# Homo sapiens ABCA7, Phospholipid-transporting ATPase ABCA7

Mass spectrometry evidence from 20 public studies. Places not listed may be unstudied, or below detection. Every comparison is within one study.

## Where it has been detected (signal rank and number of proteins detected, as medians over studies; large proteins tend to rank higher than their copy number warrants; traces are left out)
  blood	no. 1400 of 3400 (1 study)
  D283 Med cells	no. 2600 of 9600 (1 study)
  pelvis	no. 2400 of 5400 (1 study)
  hCMEC/D3 cells	no. 1900 of 3200 (1 study)
  vertebra bone marrow	no. 3000 of 5400 (1 study)
  pelvis bone marrow	no. 3400 of 5500 (1 study)
  induced hepatocytes	no. 3800 of 5900 (1 study)
  vertebra	no. 3900 of 5700 (1 study)
  prefrontal cortex	no. 5100 of 8500 (1 study)
  NCI-H929 cells	no. 5300 of 8500 (1 study)

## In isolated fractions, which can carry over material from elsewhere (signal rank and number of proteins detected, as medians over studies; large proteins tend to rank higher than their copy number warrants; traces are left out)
  plasma cells, cell surface	no. 270 of 3500 (1 study)

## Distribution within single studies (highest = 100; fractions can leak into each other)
  SEM cells cell surface 100, BEL-1 cells cell surface 73, KOPN-8 cells cell surface 24, EBV B lymphoblastoid cells cell surface 19
  TALL-104 cells 100, Kasumi-10 cells 69, COG-LL-317 cells 53, CCRF-SB cells 52, down to 697 cells 16
  pelvis 100, vertebra 47

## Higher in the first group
  FACS-sorted erythroid cells from in vitro differentiation of human CD34+ hematopoietic stem and progenitor cells | polychromatophilic stage vs late basophilic stage | 1.8-fold (n=4)
  FACS-sorted erythroid cells from in vitro differentiation of human CD34+ hematopoietic stem and progenitor cells | orthochromatic stage vs polychromatophilic stage | 2.8-fold (n=4)
  patient-derived GNS166 glioma stem cells cultured as adherent neural stem cell cultures | 5 µM FRB44 vs untreated | 2.2-fold (n=4)
  patient-derived GNS166 glioma stem cells cultured as adherent neural stem cell cultures | 5 µM FRB56 vs untreated | 1.9-fold (n=4)
  human HCT116 cells with auxin-inducible degron-tagged UPF1 | auxin-induced UPF1 depletion (12 h) vs DMSO | 2.9-fold (n=3)
  human HCT116 cells with auxin-inducible degron-tagged UPF1 | auxin-induced UPF1 depletion (15 h) vs DMSO | 2.2-fold (n=5)
  human HCT116 cells with auxin-inducible degron-tagged UPF1 | auxin-induced UPF1 depletion (18 h) vs DMSO | 2.2-fold (n=5)
  human HCT116 cells with auxin-inducible degron-tagged UPF1 | auxin-induced UPF1 depletion (24 h) vs DMSO | 2-fold (n=4)
  induced hepatocytes differentiated from human iPSCs in culture vs human induced pluripotent stem cells | induced hepatocytes vs iPSCs, both control | quantified only in iHep control (n=5)
  H9 human embryonic stem cells differentiating into induced neurons by NGN2 induction | day 2 vs day 0 of neuronal differentiation | 1.7-fold (n=2)
  H9 human embryonic stem cells differentiating into induced neurons by NGN2 induction | day 4 vs day 0 of neuronal differentiation | 1.3-fold (n=2)
  human Ff-I01 iPSCs differentiated into hepatocyte-like cells in 2D culture | day 9 of differentiation vs day 0 iPSCs | 2.4-fold (n=3)
  human Ff-I01 iPSCs differentiated into hepatocyte-like cells in 2D culture | day 11 of differentiation vs day 0 iPSCs | 1.9-fold (n=3)
  human Ff-I01 iPSCs differentiated into hepatocyte-like cells in 2D culture | day 13 of differentiation vs day 0 iPSCs | 2.2-fold (n=3)
  human Ff-I01 iPSCs differentiated into hepatocyte-like cells in 2D culture | day 17 of differentiation vs day 0 iPSCs | 4.3-fold (n=2)
  human Ff-I01 iPSCs differentiated into hepatocyte-like cells in 2D culture | day 21 of differentiation vs day 0 iPSCs | 3.9-fold (n=3)
  human pancreatic ductal adenocarcinoma cells | sotorasib (3 days) vs DMSO | 2.5-fold (n=3)
  human pancreatic ductal adenocarcinoma cells | sotorasib (5 days) vs DMSO | 2-fold (n=3)
  human U251 glioblastoma cells under continuous temozolomide treatment | temozolomide for 3 days vs untreated | 1.9-fold (n=5)

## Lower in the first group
  in vitro differentiated human SGBS adipocytes | 10 µM TBBPA vs DMSO (8 days) | quantified only in DMSO 8 days (n=4)
  in vitro differentiated human SGBS adipocytes | 10 µM TCBPA vs DMSO (8 days) | quantified only in DMSO 8 days (n=4)

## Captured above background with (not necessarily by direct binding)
  cell surface of human 293T cells | biotinylated glycoproteins vs non-biotinylated background, parental cells | quantified only in PAR surface (n=4)
  streptavidin pull-downs from ER membrane fractions of human HEK293T cells treated with oleic acid | TurboID-TMEM120A vs TurboID-NES | 7.4-fold (n=3)

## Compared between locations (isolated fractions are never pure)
  Homo sapiens | skull vs pelvis | 2.7-fold lower (n=15)